Glycine max LOC547851 (Calnexin homolog)

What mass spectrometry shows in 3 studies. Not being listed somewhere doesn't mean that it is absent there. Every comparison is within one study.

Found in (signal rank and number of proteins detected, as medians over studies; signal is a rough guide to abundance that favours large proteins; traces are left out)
* root	#260 of 5500 (1 study)
* leaf	#830 of 7200 (1 study)
* radicle	#1200 of 3100 (1 study)